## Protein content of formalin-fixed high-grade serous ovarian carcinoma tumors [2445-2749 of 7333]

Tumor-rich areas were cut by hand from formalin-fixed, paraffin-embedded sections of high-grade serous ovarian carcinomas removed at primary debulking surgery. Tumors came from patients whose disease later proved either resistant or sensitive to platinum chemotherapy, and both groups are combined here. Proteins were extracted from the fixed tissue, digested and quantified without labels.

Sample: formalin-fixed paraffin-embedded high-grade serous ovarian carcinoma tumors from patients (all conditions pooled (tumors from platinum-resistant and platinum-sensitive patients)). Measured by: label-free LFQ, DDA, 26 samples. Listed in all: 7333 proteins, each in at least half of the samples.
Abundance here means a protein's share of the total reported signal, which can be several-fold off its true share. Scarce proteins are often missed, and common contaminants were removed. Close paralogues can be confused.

  NUP85 – Nuclear pore complex protein Nup85 [Q9BW27] — 41 ppm
  NDRG3 – Protein NDRG3 [Q9UGV2] — 41 ppm
  NDUFS6 – NADH dehydrogenase [ubiquinone] iron-sulfur protein 6, mitochondrial [O75380] — 41 ppm
  QTRT1 – Queuine tRNA-ribosyltransferase catalytic subunit 1 [Q9BXR0] — 41 ppm
  KDM2A – Lysine-specific demethylase 2A [Q9Y2K7] — 41 ppm
  AGT – Angiotensinogen [P01019] — 41 ppm
  PLEKHO2 – Pleckstrin homology domain-containing family O member 2 [Q8TD55] — 41 ppm
  CLIP1 – CAP-Gly domain-containing linker protein 1 [P30622] — 41 ppm
  HTT – Huntingtin [P42858] — 41 ppm
  TOLLIP – Toll-interacting protein [Q9H0E2] — 41 ppm
  BABAM2 – BRISC and BRCA1-A complex member 2 [Q9NXR7] — 41 ppm
  PUS1 – Pseudouridylate synthase 1 homolog [Q9Y606] — 41 ppm
  CSNK1A1 – Casein kinase I isoform alpha [P48729] — 40 ppm
  LLGL2 – LLGL scribble cell polarity complex component 2 [Q6P1M3] — 40 ppm
  CCDC22 – Coiled-coil domain-containing protein 22 [O60826] — 40 ppm
  PITHD1 – PITH domain-containing protein 1 [Q9GZP4] — 40 ppm
  CD99 – CD99 antigen [P14209] — 40 ppm
  TBC1D15 – TBC1 domain family member 15 [Q8TC07] — 40 ppm
  ADIRF – Adipogenesis regulatory factor [Q15847] — 40 ppm
  GMPR – GMP reductase 1 [P36959] — 40 ppm
  STK3 – Serine/threonine-protein kinase 3 [Q13188] — 40 ppm
  ECI2 – Enoyl-CoA delta isomerase 2 [O75521] — 40 ppm
  LCMT1 – Leucine carboxyl methyltransferase 1 [Q9UIC8] — 40 ppm
  REXO2 – Oligoribonuclease, mitochondrial [Q9Y3B8] — 40 ppm
  STRBP – Spermatid perinuclear RNA-binding protein [Q96SI9] — 40 ppm
  PPAT – Amidophosphoribosyltransferase [Q06203] — 40 ppm
  PARP10 – Protein mono-ADP-ribosyltransferase PARP10 [Q53GL7] — 40 ppm
  AIF1 – Allograft inflammatory factor 1 [P55008] — 40 ppm
  UBE2O – (E3-independent) E2 ubiquitin-conjugating enzyme [Q9C0C9] — 40 ppm
  FBP1 – Fructose-1,6-bisphosphatase 1 [P09467] — 40 ppm
  NDUFA13 – NADH dehydrogenase [ubiquinone] 1 alpha subcomplex subunit 13 [Q9P0J0] — 40 ppm
  OGA – Protein O-GlcNAcase [O60502] — 40 ppm
  SMPD4 – Sphingomyelin phosphodiesterase 4 [Q9NXE4] — 40 ppm
  OCIAD2 – OCIA domain-containing protein 2 [Q56VL3] — 40 ppm
  COPS8 – COP9 signalosome complex subunit 8 [Q99627] — 40 ppm
  CD109 – CD109 antigen [Q6YHK3] — 40 ppm
  MRPL1 – Large ribosomal subunit protein uL1m [Q9BYD6] — 40 ppm, found in 25 of 26
  PUS7 – Pseudouridylate synthase 7 homolog [Q96PZ0] — 40 ppm
  XAB2 – Pre-mRNA-splicing factor SYF1 [Q9HCS7] — 40 ppm
  METAP1 – Methionine aminopeptidase 1 [P53582] — 40 ppm
  UBE3C – Ubiquitin-protein ligase E3C [Q15386] — 40 ppm
  SMC4 – Structural maintenance of chromosomes protein 4 [Q9NTJ3] — 40 ppm
  DDX47 – Probable ATP-dependent RNA helicase DDX47 [Q9H0S4] — 40 ppm
  TRIP12 – E3 ubiquitin-protein ligase TRIP12 [Q14669] — 40 ppm
  RRP1 – Ribosomal RNA processing protein 1 homolog A [P56182] — 40 ppm
  CDK2 – Cyclin-dependent kinase 2 [P24941] — 40 ppm
  MRPS2 – Small ribosomal subunit protein uS2m [Q9Y399] — 40 ppm
  MYCBP2 – E3 ubiquitin-protein ligase MYCBP2 [O75592] — 39 ppm
  GBA1 – Lysosomal acid glucosylceramidase [P04062] — 39 ppm
  CLDN3 – Claudin-3 [O15551] — 39 ppm
  CLEC3B – Tetranectin [P05452] — 39 ppm
  SMAD2 – Mothers against decapentaplegic homolog 2 [Q15796] — 39 ppm
  NDUFA5 – NADH dehydrogenase [ubiquinone] 1 alpha subcomplex subunit 5 [Q16718] — 39 ppm
  SYPL1 – Synaptophysin-like protein 1 [Q16563] — 39 ppm
  DAP – Death-associated protein 1 [P51397] — 39 ppm
  EIF2B1 – Translation initiation factor eIF2B subunit alpha [Q14232] — 39 ppm
  C8G – Complement component C8 gamma chain [P07360] — 39 ppm
  SH3KBP1 – SH3 domain-containing kinase-binding protein 1 [Q96B97] — 39 ppm
  AAAS – Aladin [Q9NRG9] — 39 ppm
  ERGIC3 – Endoplasmic reticulum-Golgi intermediate compartment protein 3 [Q9Y282] — 39 ppm
  FTSJ3 – pre-rRNA 2'-O-ribose RNA methyltransferase FTSJ3 [Q8IY81] — 39 ppm
  MDN1 – Midasin [Q9NU22] — 39 ppm
  EXOC3 – Exocyst complex component 3 [O60645] — 39 ppm
  CCDC158 – Coiled-coil domain-containing protein 158 [Q5M9N0] — 39 ppm
  PHLDB1 – Pleckstrin homology-like domain family B member 1 [Q86UU1] — 39 ppm
  TSG101 – Tumor susceptibility gene 101 protein [Q99816] — 39 ppm
  SYNPO – Synaptopodin [Q8N3V7] — 39 ppm
  RRS1 – Ribosome biogenesis regulatory protein homolog [Q15050] — 39 ppm
  KPNA3 – Importin subunit alpha-4 [O00505] — 39 ppm
  TMCO1 – Calcium load-activated calcium channel [Q9UM00] — 39 ppm
  DNMT3A – DNA (cytosine-5)-methyltransferase 3A [Q9Y6K1] — 39 ppm
  TIMM8A – Mitochondrial import inner membrane translocase subunit Tim8 A [O60220] — 39 ppm
  NCEH1 – Neutral cholesterol ester hydrolase 1 [Q6PIU2] — 39 ppm
  NIFK – MKI67 FHA domain-interacting nucleolar phosphoprotein [Q9BYG3] — 39 ppm
  LRRC40 – Leucine-rich repeat-containing protein 40 [Q9H9A6] — 39 ppm
  DBR1 – Lariat debranching enzyme [Q9UK59] — 39 ppm
  CPSF2 – Cleavage and polyadenylation specificity factor subunit 2 [Q9P2I0] — 39 ppm
  UBLCP1 – Ubiquitin-like domain-containing CTD phosphatase 1 [Q8WVY7] — 39 ppm
  CAV1 – Caveolin-1 [Q03135] — 39 ppm
  SMC2 – Structural maintenance of chromosomes protein 2 [O95347] — 39 ppm
  PPP1R8 – Nuclear inhibitor of protein phosphatase 1 [Q12972] — 39 ppm
  NOC2L – Nucleolar complex protein 2 homolog [Q9Y3T9] — 39 ppm
  ASNS – Asparagine synthetase [glutamine-hydrolyzing] [P08243] — 39 ppm
  MRI1 – Methylthioribose-1-phosphate isomerase [Q9BV20] — 39 ppm
  UBR5 – E3 ubiquitin-protein ligase UBR5 [O95071] — 39 ppm
  EXOSC6 – Exosome complex component MTR3 [Q5RKV6] — 39 ppm
  XRN1 – 5'-3' exoribonuclease 1 [Q8IZH2] — 39 ppm
  CNOT2 – CCR4-NOT transcription complex subunit 2 [Q9NZN8] — 38 ppm
  EIF2B3 – Translation initiation factor eIF2B subunit gamma [Q9NR50] — 38 ppm
  RDH14 – Retinol dehydrogenase 14 [Q9HBH5] — 38 ppm
  ARPIN – Arpin [Q7Z6K5] — 38 ppm
  SUGP2 – SURP and G-patch domain-containing protein 2 [Q8IX01] — 38 ppm
  FNBP1L – Formin-binding protein 1-like [Q5T0N5] — 38 ppm
  CDK5RAP2 – CDK5 regulatory subunit-associated protein 2 [Q96SN8] — 38 ppm
  MTX2 – Metaxin-2 [O75431] — 38 ppm
  ATP6V1B1 – V-type proton ATPase subunit B, kidney isoform [P15313] — 38 ppm
  NT5E – 5'-nucleotidase [P21589] — 38 ppm
  MAD2L1 – Mitotic spindle assembly checkpoint protein MAD2A [Q13257] — 38 ppm
  ARFGAP3 – ADP-ribosylation factor GTPase-activating protein 3 [Q9NP61] — 38 ppm
  SEC24B – Protein transport protein Sec24B [O95487] — 38 ppm
  MYO9B – Unconventional myosin-IXb [Q13459] — 38 ppm
  NDUFAF2 – NADH dehydrogenase [ubiquinone] 1 alpha subcomplex assembly factor 2 [Q8N183] — 38 ppm
  ASRGL1 – Isoaspartyl peptidase/L-asparaginase [Q7L266] — 38 ppm
  VMA12 – Vacuolar ATPase assembly protein VMA12 [Q8N511] — 38 ppm
  DHCR7 – 7-dehydrocholesterol reductase [Q9UBM7] — 38 ppm
  FAM114A1 – Protein NOXP20 [Q8IWE2] — 38 ppm
  ECHDC1 – Ethylmalonyl-CoA decarboxylase [Q9NTX5] — 38 ppm
  ILKAP – Integrin-linked kinase-associated serine/threonine phosphatase 2C [Q9H0C8] — 38 ppm
  HIKESHI – Protein Hikeshi [Q53FT3] — 38 ppm
  BACC1 – BPTF-associated chromatin complex component 1 [Q8IXM2] — 38 ppm
  PIN1 – Peptidyl-prolyl cis-trans isomerase NIMA-interacting 1 [Q13526] — 38 ppm
  POLD1 – DNA polymerase delta catalytic subunit [P28340] — 38 ppm
  PPOX – Protoporphyrinogen oxidase [P50336] — 38 ppm
  POLR2C – DNA-directed RNA polymerase II subunit RPB3 [P19387] — 38 ppm
  CCDC9 – Coiled-coil domain-containing protein 9 [Q9Y3X0] — 38 ppm
  PTRH2 – Peptidyl-tRNA hydrolase 2, mitochondrial [Q9Y3E5] — 38 ppm
  TMEM33 – Transmembrane protein 33 [P57088] — 38 ppm
  LARP4B – La-related protein 4B [Q92615] — 38 ppm
  HBS1L – HBS1-like protein [Q9Y450] — 38 ppm
  IAH1 – Isoamyl acetate-hydrolyzing esterase 1 homolog [Q2TAA2] — 38 ppm
  FAM50A – Protein FAM50A [Q14320] — 38 ppm
  RHOT2 – Mitochondrial Rho GTPase 2 [Q8IXI1] — 38 ppm
  ACACA – Acetyl-CoA carboxylase 1 [Q13085] — 38 ppm
  PI4KA – Phosphatidylinositol 4-kinase alpha [P42356] — 38 ppm
  ECHDC3 – Enoyl-CoA hydratase domain-containing protein 3, mitochondrial [Q96DC8] — 38 ppm
  PGP – Glycerol-3-phosphate phosphatase [A6NDG6] — 37 ppm
  FKBP11 – Peptidyl-prolyl cis-trans isomerase FKBP11 [Q9NYL4] — 37 ppm
  MYL9 – Myosin regulatory light polypeptide 9 [P24844] — 37 ppm
  FYCO1 – FYVE and coiled-coil domain-containing protein 1 [Q9BQS8] — 37 ppm
  ATXN2 – Ataxin-2 [Q99700] — 37 ppm
  PGM2L1 – Glucose 1,6-bisphosphate synthase [Q6PCE3] — 37 ppm
  TXNDC12 – Thioredoxin domain-containing protein 12 [O95881] — 37 ppm
  AUP1 – Lipid droplet-regulating VLDL assembly factor AUP1 [Q9Y679] — 37 ppm
  ENDOD1 – Endonuclease domain-containing 1 protein [O94919] — 37 ppm
  IGKV4-1 – Immunoglobulin kappa variable 4-1 [P06312] — 37 ppm
  DPYD – Dihydropyrimidine dehydrogenase [NADP(+)] [Q12882] — 37 ppm
  RFC5 – Replication factor C subunit 5 [P40937] — 37 ppm
  ACAD8 – Isobutyryl-CoA dehydrogenase, mitochondrial [Q9UKU7] — 37 ppm
  PPP4R3A – Serine/threonine-protein phosphatase 4 regulatory subunit 3A [Q6IN85] — 37 ppm
  FLYWCH2 – FLYWCH family member 2 [Q96CP2] — 37 ppm
  TACC1 – Transforming acidic coiled-coil-containing protein 1 [O75410] — 37 ppm
  LACTB2 – Endoribonuclease LACTB2 [Q53H82] — 37 ppm
  KANSL1 – KAT8 regulatory NSL complex subunit 1 [Q7Z3B3] — 37 ppm, found in 24 of 26
  BRCC3 – Lys-63-specific deubiquitinase BRCC36 [P46736] — 37 ppm
  HSPA12A – Heat shock 70 kDa protein 12A [O43301] — 37 ppm
  TTC1 – Tetratricopeptide repeat protein 1 [Q99614] — 37 ppm
  NDUFS8 – NADH dehydrogenase [ubiquinone] iron-sulfur protein 8, mitochondrial [O00217] — 37 ppm
  AP3M1 – AP-3 complex subunit mu-1 [Q9Y2T2] — 37 ppm
  RBMS1 – RNA-binding motif, single-stranded-interacting protein 1 [P29558] — 37 ppm
  HSPBP1 – Hsp70-binding protein 1 [Q9NZL4] — 37 ppm
  STXBP3 – Syntaxin-binding protein 3 [O00186] — 37 ppm
  NDUFB4 – NADH dehydrogenase [ubiquinone] 1 beta subcomplex subunit 4 [O95168] — 37 ppm
  LIN9 – Protein lin-9 homolog [Q5TKA1] — 37 ppm, found in 20 of 26
  RNF20 – E3 ubiquitin-protein ligase BRE1A [Q5VTR2] — 37 ppm
  GMDS – GDP-mannose 4,6 dehydratase [O60547] — 37 ppm
  SEC61G – Protein transport protein Sec61 subunit gamma [P60059] — 37 ppm
  TRNT1 – CCA tRNA nucleotidyltransferase 1, mitochondrial [Q96Q11] — 37 ppm
  WASHC5 – WASH complex subunit 5 [Q12768] — 37 ppm
  PNPO – Pyridoxine-5'-phosphate oxidase [Q9NVS9] — 37 ppm
  HPCAL1/HPCA – Hippocalcin-like protein 1 [P37235] — 37 ppm
  MFN2 – Mitofusin-2 [O95140] — 37 ppm
  HDAC2 – Histone deacetylase 2 [Q92769] — 37 ppm
  RSF1 – Remodeling and spacing factor 1 [Q96T23] — 37 ppm
  UBFD1 – Ubiquitin domain-containing protein UBFD1 [O14562] — 37 ppm
  USP24 – Ubiquitin carboxyl-terminal hydrolase 24 [Q9UPU5] — 36 ppm
  L1RE1 – LINE-1 retrotransposable element ORF1 protein [Q9UN81] — 36 ppm
  FMOD – Fibromodulin [Q06828] — 36 ppm
  CSTF1 – Cleavage stimulation factor subunit 1 [Q05048] — 36 ppm
  SEH1L – Nucleoporin SEH1 [Q96EE3] — 36 ppm
  NELFE – Negative elongation factor E [P18615] — 36 ppm
  SERPINF2 – Alpha-2-antiplasmin [P08697] — 36 ppm
  VPS45 – Vacuolar protein sorting-associated protein 45 [Q9NRW7] — 36 ppm
  AMPD3 – AMP deaminase 3 [Q01432] — 36 ppm
  ITGA6 – Integrin alpha-6 [P23229] — 36 ppm
  TM9SF2 – Transmembrane 9 superfamily member 2 [Q99805] — 36 ppm
  RPA3 – Replication protein A 14 kDa subunit [P35244] — 36 ppm
  TMED1 – Transmembrane emp24 domain-containing protein 1 [Q13445] — 36 ppm
  PBDC1 – Protein PBDC1 [Q9BVG4] — 36 ppm
  ACP2 – Lysosomal acid phosphatase [P11117] — 36 ppm
  GLRX – Glutaredoxin-1 [P35754] — 36 ppm
  THOP1 – Thimet oligopeptidase [P52888] — 36 ppm
  NDRG2 – Protein NDRG2 [Q9UN36] — 36 ppm
  MYO5A – Unconventional myosin-Va [Q9Y4I1] — 36 ppm
  GPC1 – Glypican-1 [P35052] — 36 ppm
  NOL9 – Polynucleotide 5'-hydroxyl-kinase NOL9 [Q5SY16] — 36 ppm
  CPOX – Oxygen-dependent coproporphyrinogen-III oxidase, mitochondrial [P36551] — 36 ppm
  CHMP3 – Charged multivesicular body protein 3 [Q9Y3E7] — 36 ppm
  MRPL11 – Large ribosomal subunit protein uL11m [Q9Y3B7] — 36 ppm
  RRP9 – U3 small nucleolar RNA-interacting protein 2 [O43818] — 36 ppm
  LSR – Lipolysis-stimulated lipoprotein receptor [Q86X29] — 36 ppm
  LSM14A – Protein LSM14 homolog A [Q8ND56] — 36 ppm
  CNOT9 – CCR4-NOT transcription complex subunit 9 [Q92600] — 36 ppm
  COQ9 – Ubiquinone biosynthesis protein COQ9, mitochondrial [O75208] — 36 ppm
  GIMAP4 – GTPase IMAP family member 4 [Q9NUV9] — 36 ppm
  SEPTIN6 – Septin-6 [Q14141] — 36 ppm
  PAX8 – Paired box protein Pax-8 [Q06710] — 36 ppm
  INTS7 – Integrator complex subunit 7 [Q9NVH2] — 36 ppm
  EMG1 – Ribosomal RNA small subunit methyltransferase NEP1 [Q92979] — 36 ppm
  ITGB6 – Integrin beta-6 [P18564] — 36 ppm
  EPB41L3 – Band 4.1-like protein 3 [Q9Y2J2] — 36 ppm
  DHRS1 – Dehydrogenase/reductase SDR family member 1 [Q96LJ7] — 36 ppm
  GOLM1 – Golgi membrane protein 1 [Q8NBJ4] — 36 ppm
  UBE4A – Ubiquitin conjugation factor E4 A [Q14139] — 36 ppm
  MYO1F – Unconventional myosin-If [O00160] — 36 ppm
  SPINT2 – Kunitz-type protease inhibitor 2 [O43291] — 36 ppm, found in 25 of 26
  MRPL47 – Large ribosomal subunit protein uL29m [Q9HD33] — 36 ppm
  VMA22 – Vacuolar ATPase assembly protein VMA22 [Q96NT0] — 35 ppm
  ARID2 – AT-rich interactive domain-containing protein 2 [Q68CP9] — 35 ppm
  CMPK2 – UMP-CMP kinase 2, mitochondrial [Q5EBM0] — 35 ppm
  GRSF1 – G-rich sequence factor 1 [Q12849] — 35 ppm
  NBAS – NBAS subunit of NRZ tethering complex [A2RRP1] — 35 ppm
  FMNL1 – Formin-like protein 1 [O95466] — 35 ppm
  AKAP13 – A-kinase anchor protein 13 [Q12802] — 35 ppm
  MAP2K3 – Dual specificity mitogen-activated protein kinase kinase 3 [P46734] — 35 ppm
  TUBB4A – Tubulin beta-4A chain [P04350] — 35 ppm
  AGO1 – Protein argonaute-1 [Q9UL18] — 35 ppm
  HSDL2 – Hydroxysteroid dehydrogenase-like protein 2 [Q6YN16] — 35 ppm
  GTF3C2 – General transcription factor 3C polypeptide 2 [Q8WUA4] — 35 ppm
  PTER – N-acetyltaurine hydrolase [Q96BW5] — 35 ppm
  PAPOLA – Poly(A) polymerase alpha [P51003] — 35 ppm
  SORL1 – Sortilin-related receptor [Q92673] — 35 ppm
  NEMF – Ribosome quality control complex subunit NEMF [O60524] — 35 ppm
  ARRB1 – Beta-arrestin-1 [P49407] — 35 ppm
  STING1 – Stimulator of interferon genes protein [Q86WV6] — 35 ppm
  DCAF7 – DDB1- and CUL4-associated factor 7 [P61962] — 35 ppm
  EXOC2 – Exocyst complex component 2 [Q96KP1] — 35 ppm
  SERPIND1 – Heparin cofactor 2 [P05546] — 35 ppm
  NUCB2 – Nucleobindin-2 [P80303] — 35 ppm
  TSPYL5 – Testis-specific Y-encoded-like protein 5 [Q86VY4] — 35 ppm
  LSG1 – Large subunit GTPase 1 homolog [Q9H089] — 35 ppm
  MRPS26 – Small ribosomal subunit protein mS26 [Q9BYN8] — 35 ppm
  JCHAIN – Immunoglobulin J chain [P01591] — 35 ppm
  PAK1 – Serine/threonine-protein kinase PAK 1 [Q13153] — 35 ppm
  ENY2 – Transcription and mRNA export factor ENY2 [Q9NPA8] — 35 ppm
  COASY – Bifunctional coenzyme A synthase [Q13057] — 35 ppm
  DYNLT1 – Dynein light chain Tctex-type 1 [P63172] — 35 ppm
  CFI – Complement factor I [P05156] — 35 ppm
  CDC42EP4 – Cdc42 effector protein 4 [Q9H3Q1] — 34 ppm
  SGTA – Small glutamine-rich tetratricopeptide repeat-containing protein alpha [O43765] — 34 ppm
  LHPP – Phospholysine phosphohistidine inorganic pyrophosphate phosphatase [Q9H008] — 34 ppm
  INTS13 – Integrator complex subunit 13 [Q9NVM9] — 34 ppm
  KPNA1 – Importin subunit alpha-5 [P52294] — 34 ppm
  WTAP – Pre-mRNA-splicing regulator WTAP [Q15007] — 34 ppm
  CDKN2AIP – CDKN2A-interacting protein [Q9NXV6] — 34 ppm
  IGHV3-72 – Immunoglobulin heavy variable 3-72 [A0A0B4J1Y9] — 34 ppm
  SCPEP1 – Retinoid-inducible serine carboxypeptidase [Q9HB40] — 34 ppm
  DERL1 – Derlin-1 [Q9BUN8] — 34 ppm
  SLC25A20 – Mitochondrial carnitine/acylcarnitine carrier protein [O43772] — 34 ppm
  MPI – Mannose-6-phosphate isomerase [P34949] — 34 ppm
  RPS27A – Ubiquitin-ribosomal protein eS31 fusion protein [P62979] — 34 ppm
  ABHD12 – Lysophosphatidylserine lipase ABHD12 [Q8N2K0] — 34 ppm
  METAP2 – Methionine aminopeptidase 2 [P50579] — 34 ppm
  IGLV3-25 – Immunoglobulin lambda variable 3-25 [P01717] — 34 ppm
  PCYT2 – Ethanolamine-phosphate cytidylyltransferase [Q99447] — 34 ppm
  APOC3 – Apolipoprotein C-III [P02656] — 34 ppm
  NOP10 – H/ACA ribonucleoprotein complex subunit 3 [Q9NPE3] — 34 ppm
  STRN3 – Striatin-3 [Q13033] — 34 ppm
  ELANE – Neutrophil elastase [P08246] — 34 ppm
  LAD1 – Ladinin-1 [O00515] — 34 ppm
  ZMYND8 – MYND-type zinc finger-containing chromatin reader ZMYND8 [Q9ULU4] — 34 ppm
  HSBP1 – Heat shock factor-binding protein 1 [O75506] — 34 ppm
  RRP1B – Ribosomal RNA processing protein 1 homolog B [Q14684] — 34 ppm
  NDUFS4 – NADH dehydrogenase [ubiquinone] iron-sulfur protein 4, mitochondrial [O43181] — 34 ppm
  AKAP8 – A-kinase anchor protein 8 [O43823] — 34 ppm
  TPPP3 – Tubulin polymerization-promoting protein family member 3 [Q9BW30] — 34 ppm
  HSPA14 – Heat shock 70 kDa protein 14 [Q0VDF9] — 34 ppm
  MAP7 – Ensconsin [Q14244] — 34 ppm
  ADAM10 – Disintegrin and metalloproteinase domain-containing protein 10 [O14672] — 34 ppm
  METTL3 – N(6)-adenosine-methyltransferase catalytic subunit METTL3 [Q86U44] — 34 ppm
  NMI – N-myc-interactor [Q13287] — 34 ppm
  FYTTD1 – UAP56-interacting factor [Q96QD9] — 34 ppm
  ADPGK – ADP-dependent glucokinase [Q9BRR6] — 34 ppm
  CALB2 – Calretinin [P22676] — 34 ppm
  FBLL1 – RNA 2'-O-methyltransferase FBLL1 [A6NHQ2] — 34 ppm
  PPP1R13L – RelA-associated inhibitor [Q8WUF5] — 34 ppm
  DNAJC3 – DnaJ homolog subfamily C member 3 [Q13217] — 34 ppm
  PRCP – Lysosomal Pro-X carboxypeptidase [P42785] — 33 ppm
  LSS – Lanosterol synthase [P48449] — 33 ppm
  WDR44 – WD repeat-containing protein 44 [Q5JSH3] — 33 ppm
  COMMD9 – COMM domain-containing protein 9 [Q9P000] — 33 ppm
  EXOSC10 – Exosome complex component 10 [Q01780] — 33 ppm
  CTSS – Cathepsin S [P25774] — 33 ppm
  FKBP15 – FK506-binding protein 15 [Q5T1M5] — 33 ppm
  GCLC – Glutamate--cysteine ligase catalytic subunit [P48506] — 33 ppm
  TSPYL1 – Testis-specific Y-encoded-like protein 1 [Q9H0U9] — 33 ppm
  FCER1G – High affinity immunoglobulin epsilon receptor subunit gamma [P30273] — 33 ppm
  ACSS1 – Acetyl-coenzyme A synthetase 2-like, mitochondrial [Q9NUB1] — 33 ppm
  MYADM – Myeloid-associated differentiation marker [Q96S97] — 33 ppm
  HMGA2 – High mobility group protein HMGI-C [P52926] — 33 ppm, found in 23 of 26
  SSR3 – Translocon-associated protein subunit gamma [Q9UNL2] — 33 ppm
  PPP1CC – Serine/threonine-protein phosphatase PP1-gamma catalytic subunit [P36873] — 33 ppm
  POLR1C – DNA-directed RNA polymerases I and III subunit RPAC1 [O15160] — 33 ppm
  ERC1 – ELKS/Rab6-interacting/CAST family member 1 [Q8IUD2] — 33 ppm
  SSH3 – Protein phosphatase Slingshot homolog 3 [Q8TE77] — 33 ppm
  NCBP2 – Nuclear cap-binding protein subunit 2 [P52298] — 33 ppm
  BAG2 – BAG family molecular chaperone regulator 2 [O95816] — 33 ppm
  MYO1E – Unconventional myosin-Ie [Q12965] — 33 ppm
  UACA – Uveal autoantigen with coiled-coil domains and ankyrin repeats [Q9BZF9] — 33 ppm
  ITIH3 – Inter-alpha-trypsin inhibitor heavy chain H3 [Q06033] — 33 ppm
  PPP1R21 – Protein phosphatase 1 regulatory subunit 21 [Q6ZMI0] — 33 ppm
  EPM2AIP1 – EPM2A-interacting protein 1 [Q7L775] — 33 ppm
  RRM1 – Ribonucleoside-diphosphate reductase large subunit [P23921] — 33 ppm
  ARHGAP18 – Rho GTPase-activating protein 18 [Q8N392] — 33 ppm
  BID – BH3-interacting domain death agonist [P55957] — 33 ppm
  AIDA – Axin interactor, dorsalization-associated protein [Q96BJ3] — 33 ppm